## Proteins near HDAC1 in human HEK293T cells by BioID

HDAC1 is a class I histone deacetylase that acts as the catalytic core of several corepressor complexes, including CoREST, Sin3, NuRD and MiDAC. HEK293T cells transiently expressing HDAC1 with a C-terminal promiscuous biotin ligase (BirA*) were given biotin, and biotinylated proteins were captured on streptavidin. A nuclear-localised BirA* alone served as the background control.

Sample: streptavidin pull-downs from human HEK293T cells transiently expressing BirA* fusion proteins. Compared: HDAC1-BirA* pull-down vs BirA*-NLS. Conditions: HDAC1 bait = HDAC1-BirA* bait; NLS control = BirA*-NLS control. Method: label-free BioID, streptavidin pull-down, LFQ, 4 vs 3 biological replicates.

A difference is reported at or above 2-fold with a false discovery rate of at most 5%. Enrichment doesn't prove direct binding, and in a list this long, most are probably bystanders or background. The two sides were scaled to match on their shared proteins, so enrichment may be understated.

Of 2609 proteins tested, 384 were enriched.

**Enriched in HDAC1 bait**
symbol,description,fold,replicates_agreeing
HDAC1,Histone deacetylase 1,110-fold,4/4
RCOR3,REST corepressor 3,68-fold,4/4
ZNF217,Zinc finger protein 217,46-fold,4/4
HIVEP1,,28-fold,4/4
ERC1,ELKS/Rab6-interacting/CAST family member 1,26-fold,4/4
SIN3B,Paired amphipathic helix protein Sin3b,23-fold,4/4
PHF12,PHD finger protein 12,22-fold,4/4
ZNF608,Zinc finger protein 608,22-fold,4/4
CCT8,T-complex protein 1 subunit theta,21-fold,4/4
SUDS3,Sin3 histone deacetylase corepressor complex component SDS3,20-fold,4/4
ZNF516,Zinc finger protein 516,19-fold,4/4
RAI14,Ankycorbin,19-fold,4/4
CIP2A,Protein CIP2A,15-fold,4/4
L3MBTL2,Lethal(3)malignant brain tumor-like protein 2,15-fold,4/4
SIN3A,Paired amphipathic helix protein Sin3a,14-fold,4/4
SAP130,Histone deacetylase complex subunit SAP130,14-fold,4/4
ARID5B,AT-rich interactive domain-containing protein 5B,14-fold,4/4
PHF21A,PHD finger protein 21A,13-fold,4/4
RCOR1,REST corepressor 1,12-fold,4/4
CASP8AP2,CASP8-associated protein 2,11-fold,4/4
GSE1,Genetic suppressor element 1,11-fold,4/4
TPR,Nucleoprotein TPR,11-fold,4/4
UTRN,Utrophin,10-fold,4/4
CSTPP1,Centriolar satellite-associated tubulin polyglutamylase complex regulator 1,9.7-fold,4/4
ATG2B,Autophagy-related protein 2 homolog B,9.6-fold,4/4
MRTFB,Myocardin-related transcription factor B,9.6-fold,4/4
MTA2,Metastasis-associated protein MTA2,9.5-fold,4/4
ZMYM2,Zinc finger MYM-type protein 2,9-fold,4/4
E2F6,Transcription factor E2F6,8.5-fold,4/4
FLNA,Filamin-A,8.3-fold,4/4
RREB1,Ras-responsive element-binding protein 1,8.3-fold,4/4
MGA,MAX gene-associated protein,8-fold,4/4
BRMS1L,Breast cancer metastasis-suppressor 1-like protein,8-fold,4/4
MBD3,Methyl-CpG-binding domain protein 3,7.9-fold,4/4
HSPB1,Heat shock protein beta-1,7.8-fold,4/4
IFT74,Intraflagellar transport protein 74 homolog,7.6-fold,4/4
KEAP1,Kelch-like ECH-associated protein 1,7.5-fold,4/4
TSHZ3,Teashirt homolog 3,7.5-fold,4/4
GATAD2B,Transcriptional repressor p66-beta,7.3-fold,4/4
HDAC5,Histone deacetylase 5,7-fold,4/4
KDM1A,Lysine-specific histone demethylase 1A,6.9-fold,4/4
ZMYM3,Zinc finger MYM-type protein 3,6.3-fold,4/4
SFMBT1,Scm-like with four MBT domains protein 1,6.2-fold,4/4
ZNF609,Zinc finger protein 609,6.1-fold,4/4
DVL1/DVL1P1,Segment polarity protein dishevelled homolog DVL-1,6.1-fold,4/4
HAUS6,HAUS augmin-like complex subunit 6,6.1-fold,4/4
TANGO6,Transport and Golgi organization protein 6 homolog,6.1-fold,4/4
MIER3,Mesoderm induction early response protein 3,6.1-fold,4/4
MTA1,Metastasis-associated protein MTA1,6-fold,4/4
TTC28,Tetratricopeptide repeat protein 28,6-fold,4/4
BEND3,BEN domain-containing protein 3,5.8-fold,4/4
GIGYF2,GRB10-interacting GYF protein 2,5.7-fold,4/4
NEK9,Serine/threonine-protein kinase Nek9,5.6-fold,4/4
WWOX,WW domain-containing oxidoreductase,5.4-fold,4/4
AKAP1,"A-kinase anchor protein 1, mitochondrial",5.4-fold,4/4
TRPS1,Zinc finger transcription factor Trps1,5.4-fold,4/4
CRK,Adapter molecule crk,5.4-fold,4/4
KLC1,Kinesin light chain 1,5.3-fold,4/4
NEFM,Neurofilament medium polypeptide,5.2-fold,4/4
KIF20B,Kinesin-like protein KIF20B,5.2-fold,4/4
RPL38,Large ribosomal subunit protein eL38,5.1-fold,4/4
AHNAK,Neuroblast differentiation-associated protein AHNAK,4.9-fold,4/4
GEMIN5,Gem-associated protein 5,4.8-fold,4/4
ZNF592,Zinc finger protein 592,4.7-fold,4/4
DVL3,Segment polarity protein dishevelled homolog DVL-3,4.7-fold,4/4
TP53BP2,Apoptosis-stimulating of p53 protein 2,4.6-fold,4/4
MIDEAS,Mitotic deacetylase-associated SANT domain protein,4.6-fold,4/4
CHD3,Chromodomain-helicase-DNA-binding protein 3,4.6-fold,4/4
LRBA,Lipopolysaccharide-responsive and beige-like anchor protein,4.6-fold,4/4
DVL2,Segment polarity protein dishevelled homolog DVL-2,4.6-fold,4/4
ZBTB33,Transcriptional regulator Kaiso,4.6-fold,4/4
UBR5,E3 ubiquitin-protein ligase UBR5,4.6-fold,4/4
ZHX3,Zinc fingers and homeoboxes protein 3,4.5-fold,4/4
PHF23,PHD finger protein 23,4.5-fold,4/4
TET1,Methylcytosine dioxygenase TET1,4.4-fold,4/4
GATAD2A,Transcriptional repressor p66-alpha,4.4-fold,4/4
BIRC6,Dual E2 ubiquitin-conjugating enzyme/E3 ubiquitin-protein ligase BIRC6,4.4-fold,4/4
ARID4A,AT-rich interactive domain-containing protein 4A,4.3-fold,4/4
USP24,Ubiquitin carboxyl-terminal hydrolase 24,4.3-fold,4/4
CCT2,T-complex protein 1 subunit beta,4.3-fold,4/4
EPB41L3,Band 4.1-like protein 3,4.2-fold,4/4
AMOT,Angiomotin,4.2-fold,4/4
KMT2B,Histone-lysine N-methyltransferase 2B,4.1-fold,4/4
GPRIN1,G protein-regulated inducer of neurite outgrowth 1,4.1-fold,4/4
CDYL,Chromodomain Y-like protein,4.1-fold,4/4
POLH,DNA polymerase eta,4.1-fold,4/4
DENND4C,DENN domain-containing protein 4C,4.1-fold,4/4
CHD4,Chromodomain-helicase-DNA-binding protein 4,4-fold,4/4
COPS5,COP9 signalosome complex subunit 5,4-fold,4/4
FASN,Fatty acid synthase,4-fold,4/4
IRAK1,Interleukin-1 receptor-associated kinase 1,4-fold,4/4
CD2AP,CD2-associated protein,4-fold,4/4
SATB2,DNA-binding protein SATB2,4-fold,4/4
BUB1,Mitotic checkpoint serine/threonine-protein kinase BUB1,3.9-fold,4/4
RAPGEF6,Rap guanine nucleotide exchange factor 6,3.9-fold,4/4
RAB3GAP2,Rab3 GTPase-activating protein non-catalytic subunit,3.9-fold,3/3
YEATS2,YEATS domain-containing protein 2,3.9-fold,4/4
ARHGAP21,Rho GTPase-activating protein 21,3.9-fold,4/4
ZDBF2,DBF4-type zinc finger-containing protein 2,3.8-fold,4/4
RUFY1,RUN and FYVE domain-containing protein 1,3.8-fold,4/4
ZFYVE16,Zinc finger FYVE domain-containing protein 16,3.8-fold,4/4
NOB1,RNA-binding protein NOB1,3.8-fold,4/4
SQSTM1,Sequestosome-1,3.7-fold,4/4
PTPN13,Tyrosine-protein phosphatase non-receptor type 13,3.7-fold,4/4
PCM1,Pericentriolar material 1 protein,3.6-fold,4/4
JUP,Junction plakoglobin,3.6-fold,4/4
KIF11,Kinesin-like protein KIF11,3.5-fold,4/4
PRKCI,Protein kinase C iota type,3.5-fold,2/2
SYAP1,Synapse-associated protein 1,3.5-fold,4/4
CUX1,Homeobox protein cut-like 1,3.5-fold,4/4
COPG2,Coatomer subunit gamma-2,3.5-fold,4/4
CCT7,T-complex protein 1 subunit eta,3.4-fold,4/4
TACC3,Transforming acidic coiled-coil-containing protein 3,3.4-fold,4/4
ENAH,Protein enabled homolog,3.4-fold,4/4
CCT6A,T-complex protein 1 subunit zeta,3.4-fold,4/4
CCT5,T-complex protein 1 subunit epsilon,3.4-fold,4/4
TNKS1BP1,182 kDa tankyrase-1-binding protein,3.4-fold,4/4
GCN1,Stalled ribosome sensor GCN1,3.4-fold,4/4
LUZP1,Leucine zipper protein 1,3.3-fold,4/4
ELP4,Elongator complex protein 4,3.3-fold,4/4
TNRC6B,Trinucleotide repeat-containing gene 6B protein,3.3-fold,4/4
ZFHX3,Zinc finger homeobox protein 3,3.3-fold,4/4
EPB41,Protein 4.1,3.3-fold,4/4
NPAT,Protein NPAT,3.3-fold,4/4
ANK2,Ankyrin-2,3.3-fold,2/2
ZNF318,Zinc finger protein 318,3.3-fold,4/4
KNL1,Outer kinetochore KNL1 complex subunit KNL1,3.2-fold,4/4
VCPIP1,Deubiquitinating protein VCPIP1,3.2-fold,4/4
PNN,Pinin,3.2-fold,4/4
TCP1,T-complex protein 1 subunit alpha,3.2-fold,4/4
EHBP1,EH domain-binding protein 1,3.2-fold,4/4
RAPH1,Ras-associated and pleckstrin homology domains-containing protein 1,3.2-fold,4/4
PXN,Paxillin,3.2-fold,4/4
TAF1/TAF1L,Transcription initiation factor TFIID subunit 1,3.2-fold,4/4
RAD50,DNA repair protein RAD50,3.2-fold,4/4
SHTN1,Shootin-1,3.1-fold,4/4
MAP1B,Microtubule-associated protein 1B,3.1-fold,4/4
ABCD3,ATP-binding cassette sub-family D member 3,3.1-fold,4/4
ECD,Protein ecdysoneless homolog,3.1-fold,4/4
XRN1,5'-3' exoribonuclease 1,3.1-fold,4/4
GAPVD1,GTPase-activating protein and VPS9 domain-containing protein 1,3.1-fold,4/4
MYH9,Myosin-9,3.1-fold,4/4
AKAP12,A-kinase anchor protein 12,3.1-fold,4/4
NUMB,Protein numb homolog,3-fold,4/4
FLNB,Filamin-B,3-fold,4/4
ZNF687,Zinc finger protein 687,3-fold,4/4
SPDL1,Protein Spindly,3-fold,4/4
JMJD1C,Probable JmjC domain-containing histone demethylation protein 2C,3-fold,4/4
CRKL,Crk-like protein,3-fold,4/4
BRCA2,Breast cancer type 2 susceptibility protein,3-fold,4/4
BAG3,BAG family molecular chaperone regulator 3,3-fold,4/4
LENG8,Leukocyte receptor cluster member 8,3-fold,4/4
B4DLN1,Mitochondrial dicarboxylate carrier,2.9-fold,4/4
LRRFIP1,Leucine-rich repeat flightless-interacting protein 1,2.9-fold,4/4
OBI1,ORC ubiquitin ligase 1,2.9-fold,4/4
USO1,General vesicular transport factor p115,2.9-fold,4/4
EPS15L1,Epidermal growth factor receptor substrate 15-like 1,2.9-fold,4/4
MORC4,MORC family CW-type zinc finger protein 4,2.9-fold,4/4
CENPF,Centromere protein F,2.9-fold,4/4
BRD4,Bromodomain-containing protein 4,2.9-fold,4/4
NUP88,Nuclear pore complex protein Nup88,2.8-fold,4/4
DCP1A,mRNA-decapping enzyme 1A,2.8-fold,4/4
NXF1,Nuclear RNA export factor 1,2.8-fold,4/4
DSP,Desmoplakin,2.8-fold,4/4
RLF,Zinc finger protein Rlf,2.8-fold,4/4
ARAF,Serine/threonine-protein kinase A-Raf,2.8-fold,4/4
NCOA7,Nuclear receptor coactivator 7,2.8-fold,4/4
OGT,UDP-N-acetylglucosamine--peptide N-acetylglucosaminyltransferase 110 kDa subunit,2.8-fold,4/4
KAT14,Cysteine-rich protein 2-binding protein,2.8-fold,4/4
CENPH,Centromere protein H,2.8-fold,4/4
RANBP2,E3 SUMO-protein ligase RanBP2,2.8-fold,4/4
RBBP7,Histone-binding protein RBBP7,2.8-fold,4/4
TBC1D15,TBC1 domain family member 15,2.8-fold,4/4
CSTF2,Cleavage stimulation factor subunit 2,2.8-fold,4/4
EMSY,BRCA2-interacting transcriptional repressor EMSY,2.7-fold,4/4
KMT2D,Histone-lysine N-methyltransferase 2D,2.7-fold,4/4
C15orf39,Uncharacterized protein C15orf39,2.7-fold,4/4
KDM6A,Lysine-specific demethylase 6A,2.7-fold,4/4
SALL1,Sal-like protein 1,2.7-fold,4/4
PFKM,"ATP-dependent 6-phosphofructokinase, muscle type",2.7-fold,4/4
BUB1B,Mitotic checkpoint serine/threonine-protein kinase BUB1 beta,2.7-fold,4/4
CCT4,T-complex protein 1 subunit delta,2.7-fold,4/4
GMPPA,Mannose-1-phosphate guanylyltransferase regulatory subunit alpha,2.6-fold,4/4
ZNF507,Zinc finger protein 507,2.6-fold,4/4
GOLGA5,Golgin subfamily A member 5,2.6-fold,4/4
RPL13,Large ribosomal subunit protein eL13,2.6-fold,4/4
TBK1,Serine/threonine-protein kinase TBK1,2.6-fold,4/4
LARP4,La-related protein 4,2.6-fold,4/4
MECOM,Histone-lysine N-methyltransferase MECOM,2.6-fold,4/4
AFDN,Afadin,2.6-fold,4/4
SEC23IP,SEC23-interacting protein,2.6-fold,4/4
ANKFY1,Rabankyrin-5,2.6-fold,4/4
ZHX2,Zinc fingers and homeoboxes protein 2,2.6-fold,4/4
TFDP1,Transcription factor Dp-1,2.6-fold,4/4
SEPTIN9,Septin-9,2.5-fold,4/4
CAMK2G,Calcium/calmodulin-dependent protein kinase type II subunit gamma,2.5-fold,4/4
NDUFA10,"NADH dehydrogenase [ubiquinone] 1 alpha subcomplex subunit 10, mitochondrial",2.5-fold,4/4
ZZZ3,ZZ-type zinc finger-containing protein 3,2.5-fold,4/4
CCDC85C,Coiled-coil domain-containing protein 85C,2.5-fold,4/4
DOCK7,Dedicator of cytokinesis protein 7,2.5-fold,4/4
RPS15A,Small ribosomal subunit protein uS8,2.5-fold,4/4
NCOA2,Nuclear receptor coactivator 2,2.5-fold,4/4
BTAF1,TATA-binding protein-associated factor 172,2.5-fold,4/4
TOX4,TOX high mobility group box family member 4,2.5-fold,4/4
NUP214,Nuclear pore complex protein Nup214,2.5-fold,4/4
SLK,STE20-like serine/threonine-protein kinase,2.5-fold,4/4
CKAP5,Cytoskeleton-associated protein 5,2.5-fold,4/4
TMF1,TATA element modulatory factor,2.5-fold,4/4
NCOR2,Nuclear receptor corepressor 2,2.5-fold,4/4
TTC1,Tetratricopeptide repeat protein 1,2.5-fold,4/4
RAB3GAP1,Rab3 GTPase-activating protein catalytic subunit,2.5-fold,4/4
ANKS1A,Ankyrin repeat and SAM domain-containing protein 1A,2.5-fold,4/4
LZTFL1,Leucine zipper transcription factor-like protein 1,2.5-fold,4/4
PYCR3,Pyrroline-5-carboxylate reductase 3,2.5-fold,4/4
DCTN1,Dynactin subunit 1,2.5-fold,4/4
PHACTR4,Phosphatase and actin regulator 4,2.5-fold,4/4
CSTF2T,Cleavage stimulation factor subunit 2 tau variant,2.5-fold,4/4
PFDN6,Prefoldin subunit 6,2.5-fold,4/4
RAF1,RAF proto-oncogene serine/threonine-protein kinase,2.5-fold,4/4
TRIP13,Pachytene checkpoint protein 2 homolog,2.5-fold,4/4
TASOR,Protein TASOR,2.5-fold,4/4
MRTFA,Myocardin-related transcription factor A,2.5-fold,4/4
KIF5B,Kinesin-1 heavy chain,2.4-fold,4/4
MED12,Mediator of RNA polymerase II transcription subunit 12,2.4-fold,4/4
UBR4,E3 ubiquitin-protein ligase UBR4,2.4-fold,4/4
PPP3CA/PPP3CB,Protein phosphatase 3 catalytic subunit alpha,2.4-fold,3/3
RNF40,E3 ubiquitin-protein ligase BRE1B,2.4-fold,4/4
RPS11,Small ribosomal subunit protein uS17,2.4-fold,4/4
ZFHX4,Zinc finger homeobox protein 4,2.4-fold,4/4
OIP5,Protein Mis18-beta,2.4-fold,4/4
NOL4,Nucleolar protein 4,2.4-fold,4/4
RABGAP1,Rab GTPase-activating protein 1,2.4-fold,4/4
HSPA1B/HSPA1A,Heat shock 70 kDa protein 1B,2.4-fold,4/4
NCOA1,Nuclear receptor coactivator 1,2.4-fold,4/4
NDUFS7,"NADH dehydrogenase [ubiquinone] iron-sulfur protein 7, mitochondrial",2.4-fold,4/4
TAF4,Transcription initiation factor TFIID subunit 4,2.4-fold,4/4
ADD1,Alpha-adducin,2.4-fold,4/4
CAMSAP1,Calmodulin-regulated spectrin-associated protein 1,2.4-fold,4/4
CIC,Protein capicua homolog,2.4-fold,4/4
SKA3,Spindle and kinetochore-associated protein 3,2.4-fold,4/4
ZBTB10,Zinc finger and BTB domain-containing protein 10,2.4-fold,4/4
FHOD1,FH1/FH2 domain-containing protein 1,2.4-fold,4/4
MAP7D2,MAP7 domain-containing protein 2,2.4-fold,4/4
ZCCHC8,Zinc finger CCHC domain-containing protein 8,2.3-fold,4/4
ATXN2L,Ataxin-2-like protein,2.3-fold,4/4
IRS4,Insulin receptor substrate 4,2.3-fold,4/4
KDM2B,Lysine-specific demethylase 2B,2.3-fold,4/4
ZEB2,Zinc finger E-box-binding homeobox 2,2.3-fold,4/4
UBE2O,(E3-independent) E2 ubiquitin-conjugating enzyme,2.3-fold,4/4
BRAP,BRCA1-associated protein,2.3-fold,4/4
TBL2,Transducin beta-like protein 2,2.3-fold,4/4
EP300,Histone acetyltransferase p300,2.3-fold,4/4
GFPT1,Glutamine--fructose-6-phosphate aminotransferase [isomerizing] 1,2.3-fold,4/4
PSMD1,26S proteasome non-ATPase regulatory subunit 1,2.3-fold,4/4
UBE3A,Ubiquitin-protein ligase E3A,2.3-fold,4/4
HECTD1,E3 ubiquitin-protein ligase HECTD1,2.3-fold,4/4
ASCC3,Activating signal cointegrator 1 complex subunit 3,2.3-fold,4/4
BCOR,BCL-6 corepressor,2.3-fold,4/4
SNX1,Sorting nexin-1,2.3-fold,4/4
SYNJ1,Synaptojanin-1,2.3-fold,4/4
TADA2A,Transcriptional adapter 2-alpha,2.3-fold,4/4
RBM20,RNA-binding protein 20,2.3-fold,4/4
SCYL2,SCY1-like protein 2,2.2-fold,4/4
SLC16A1,Monocarboxylate transporter 1,2.2-fold,4/4
AP3B1,AP-3 complex subunit beta-1,2.2-fold,4/4
SRPRA,Signal recognition particle receptor subunit alpha,2.2-fold,4/4
PSMD4,26S proteasome non-ATPase regulatory subunit 4,2.2-fold,4/4
PPFIA1,Liprin-alpha-1,2.2-fold,4/4
TAF6L,TAF6-like RNA polymerase II p300/CBP-associated factor-associated factor 65 kDa subunit 6L,2.2-fold,4/4
CLP1,Polyribonucleotide 5'-hydroxyl-kinase Clp1,2.2-fold,4/4
SMC1A,Structural maintenance of chromosomes protein 1A,2.2-fold,4/4
BBX,HMG box transcription factor BBX,2.2-fold,4/4
ASXL2,Putative Polycomb group protein ASXL2,2.2-fold,4/4
PALB2,Partner and localizer of BRCA2,2.2-fold,4/4
UNC45A,Protein unc-45 homolog A,2.2-fold,4/4
RARS1,"Arginine--tRNA ligase, cytoplasmic",2.2-fold,4/4
ZMYND8,Zinc finger MYND-type containing 8,2.2-fold,4/4
ZNF536,Zinc finger protein 536,2.2-fold,4/4
RPS27,Small ribosomal subunit protein eS27,2.2-fold,4/4
FAM91A1,Protein FAM91A1,2.2-fold,4/4
GPHN,Gephyrin,2.2-fold,4/4
SNRPF,Small nuclear ribonucleoprotein F,2.2-fold,3/3
CLPX,"ATP-dependent clpX-like chaperone, mitochondrial",2.2-fold,4/4
GCLM,Glutamate--cysteine ligase regulatory subunit,2.2-fold,4/4
OSBPL11,Oxysterol-binding protein-related protein 11,2.2-fold,4/4
NCOR1,Nuclear receptor corepressor 1,2.2-fold,4/4
SUCLA2,"Succinate--CoA ligase [ADP-forming] subunit beta, mitochondrial",2.2-fold,4/4
RPL23,Large ribosomal subunit protein uL14,2.1-fold,4/4
TTC27,Tetratricopeptide repeat protein 27,2.1-fold,4/4
ACAT1,"Acetyl-CoA acetyltransferase, mitochondrial",2.1-fold,4/4
SPART,Spartin,2.1-fold,4/4
ANKRD28,Serine/threonine-protein phosphatase 6 regulatory ankyrin repeat subunit A,2.1-fold,4/4
NUP107,Nuclear pore complex protein Nup107,2.1-fold,4/4
GALK1,Galactokinase,2.1-fold,4/4
MRE11,Double-strand break repair protein MRE11,2.1-fold,4/4
HCFC1,Host cell factor 1,2.1-fold,4/4
DYNC1H1,Cytoplasmic dynein 1 heavy chain 1,2.1-fold,4/4
ADNP,Activity-dependent neuroprotector homeobox protein,2.1-fold,4/4
PPM1F,Protein phosphatase 1F,2.1-fold,4/4
SAP30BP,SAP30-binding protein,2.1-fold,4/4
EP400,E1A-binding protein p400,2.1-fold,4/4
STK38,Serine/threonine-protein kinase 38,2.1-fold,4/4
ZBTB21,Zinc finger and BTB domain-containing protein 21,2.1-fold,4/4
USP9X,Ubiquitin carboxyl-terminal hydrolase 9X,2.1-fold,4/4
CCT3,T-complex protein 1 subunit gamma,2.1-fold,4/4
RPAP3,RNA polymerase II-associated protein 3,2.1-fold,4/4
MAT2A,S-adenosylmethionine synthase isoform type-2,2.1-fold,4/4
TET2,Methylcytosine dioxygenase TET2,2.1-fold,4/4
NUP188,Nucleoporin NUP188,2.1-fold,4/4
SRCAP,Helicase SRCAP,2.1-fold,4/4
SPAG9,C-Jun-amino-terminal kinase-interacting protein 4,2.1-fold,4/4
IRF2BP2,Interferon regulatory factor 2-binding protein 2,2.1-fold,4/4
MTR,Methionine synthase,2.1-fold,4/4
MBIP,MAP3K12-binding inhibitory protein 1,2.1-fold,4/4
SPEN,Msx2-interacting protein,2.1-fold,4/4
SH3D19,SH3 domain-containing protein 19,2.1-fold,3/3
PEAK1,Inactive tyrosine-protein kinase PEAK1,2.1-fold,4/4
IARS2,"Isoleucine--tRNA ligase, mitochondrial",2.1-fold,4/4
AAK1,AP2-associated protein kinase 1,2.1-fold,4/4
TIMM44,Mitochondrial import inner membrane translocase subunit TIM44,2.1-fold,4/4
LRPPRC,"Leucine-rich PPR motif-containing protein, mitochondrial",2.1-fold,4/4
KIDINS220,Kinase D-interacting substrate of 220 kDa,2-fold,4/4
TNIK,TRAF2 and NCK-interacting protein kinase,2-fold,4/4
TJP1,Tight junction protein 1,2-fold,4/4
DYNC1LI1,Cytoplasmic dynein 1 light intermediate chain 1,2-fold,4/4
CHD7,Chromodomain-helicase-DNA-binding protein 7,2-fold,4/4
TXLNG,Gamma-taxilin,2-fold,4/4
PTPN23,Tyrosine-protein phosphatase non-receptor type 23,2-fold,4/4
EIF4G3,Eukaryotic translation initiation factor 4 gamma 3,2-fold,4/4
DYNC1I2,Cytoplasmic dynein 1 intermediate chain 2,2-fold,4/4
PFDN2,Prefoldin subunit 2,2-fold,4/4
NSF,Vesicle-fusing ATPase,2-fold,4/4
KIF14,Kinesin-like protein KIF14,2-fold,4/4
SRGAP2,SLIT-ROBO Rho GTPase-activating protein 2,2-fold,4/4
CHD8,Chromodomain-helicase-DNA-binding protein 8,2-fold,4/4
MAP7D3,MAP7 domain-containing protein 3,2-fold,4/4
ANKHD1,Ankyrin repeat and KH domain-containing protein 1,2-fold,4/4
KDM3A,Lysine-specific demethylase 3A,2-fold,4/4
TECR,Very-long-chain enoyl-CoA reductase,2-fold,4/4

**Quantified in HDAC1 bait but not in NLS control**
gene,protein,replicates_detected
HSPA6,Heat shock 70 kDa protein 6,4/4
LRRC49,Leucine-rich repeat-containing protein 49,4/4
DST,Dystonin,4/4
IRS2,Insulin receptor substrate 2,4/4
ELP6,Elongator complex protein 6,4/4
RBM11,Splicing regulator RBM11,4/4
PCGF6,Polycomb group RING finger protein 6,4/4
NUMBL,Numb-like protein,4/4
RERE,Arginine-glutamic acid dipeptide repeats protein,4/4
MTA3,Metastasis-associated protein MTA3,4/4
EPS15,Epidermal growth factor receptor substrate 15,4/4
TPGS1,Tubulin polyglutamylase complex subunit 1,4/4
DIAPH3,Protein diaphanous homolog 3,4/4
RPS27L,Ribosomal protein eS27-like,4/4
CAMSAP3,Calmodulin-regulated spectrin-associated protein 3,4/4
RCOR2,REST corepressor 2,4/4
RABEP1,Rab GTPase-binding effector protein 1,4/4
GCC2,GRIP and coiled-coil domain-containing protein 2,4/4
CRYBG3,Very large A-kinase anchor protein,4/4
OTUD4,OTU domain-containing protein 4,4/4
ARRB2,Beta-arrestin-2,4/4
SOX8,Transcription factor SOX-8,4/4
CEP131,Centrosomal protein of 131 kDa,4/4
NAV1,Neuron navigator 1,4/4
KDM5A,Lysine-specific demethylase 5A,4/4
SATB1,DNA-binding protein SATB1,4/4
EIF3H,Eukaryotic translation initiation factor 3 subunit H,4/4
ITSN1,Intersectin-1,4/4
TACC1,Transforming acidic coiled-coil-containing protein 1,4/4
MAGI1,"Membrane-associated guanylate kinase, WW and PDZ domain-containing protein 1",4/4
WDR62,WD repeat-containing protein 62,4/4
NISCH,Nischarin,4/4
KANSL3,KAT8 regulatory NSL complex subunit 3,4/4
GPRASP2,G-protein coupled receptor-associated sorting protein 2,4/4
ACOT9,"Acyl-coenzyme A thioesterase 9, mitochondrial",4/4
CRACD,Capping protein-inhibiting regulator of actin dynamics,4/4
CDK5RAP2,CDK5 regulatory subunit-associated protein 2,4/4
MED27,Mediator of RNA polymerase II transcription subunit 27,4/4
SRR,Serine racemase,4/4
SPTLC2,Serine palmitoyltransferase 2,4/4
PHF21B,PHD finger protein 21B,4/4
RPAP1,RNA polymerase II-associated protein 1,4/4
PRDM16,Histone-lysine N-methyltransferase PRDM16,4/4
GOLPH3,Golgi phosphoprotein 3,4/4
ASAP1,"Arf-GAP with SH3 domain, ANK repeat and PH domain-containing protein 1",4/4

Subunits of several HDAC1 complexes are enriched side by side: Sin3 components (SIN3A, SIN3B, SUDS3, SAP130, PHF12), CoREST components (RCOR1, RCOR3, PHF21A, GSE1, ZNF217) and the NuRD subunit MTA3. PRC1.6 members L3MBTL2 and PCGF6 also appear. These are proximity labels from an overexpressed bait, not proof of direct binding.